**AGPAT1, 1-acyl-sn-glycerol-3-phosphate acyltransferase, Canis lupus**

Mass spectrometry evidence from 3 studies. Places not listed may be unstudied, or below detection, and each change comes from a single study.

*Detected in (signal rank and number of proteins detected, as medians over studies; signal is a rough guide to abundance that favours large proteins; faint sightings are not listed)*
endothelial colony-forming cells	rank 4600 of 7200 (1 study)

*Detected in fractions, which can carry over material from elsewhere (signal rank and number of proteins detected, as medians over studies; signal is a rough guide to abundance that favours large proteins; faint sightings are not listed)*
cecum, mucus	rank 480 of 2700 (1 study)
distal colon, mucus	rank 560 of 3600 (1 study)
duodenum, mucus	rank 570 of 3300 (1 study)
proximal colon, mucus	rank 620 of 3200 (1 study)
jejunum, mucus	rank 650 of 3500 (1 study)
ileum, mucus	rank 630 of 3100 (1 study)

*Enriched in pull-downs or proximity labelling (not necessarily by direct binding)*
claudin 15 pull-down vs GFP alone — anti-GFP pull-downs from MDCK-C7 cells expressing tagged human claudins or GFP — 2.5× (n=4)